== SCO5262 Dehydrogenase in Streptomyces coelicolor ==

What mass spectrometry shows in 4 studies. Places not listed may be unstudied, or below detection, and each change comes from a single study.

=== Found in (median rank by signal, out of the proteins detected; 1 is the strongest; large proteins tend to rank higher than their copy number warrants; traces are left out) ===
- cultured cells: rank 320 of 1900 (4 studies, 240 to 640)

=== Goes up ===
- mycelium of Streptomyces coelicolor M1152 from batch fermentations | 65 h vs 33 h after inoculation (after vs before phosphate depletion) | 1.5x (n=3)
- Streptomyces coelicolor colonies grown on SFM agar | strain 2H1I vs wild type | 1.7x (n=3)
- Streptomyces coelicolor colonies grown on SFM agar | strain 9H1A vs wild type | 1.6x (n=3)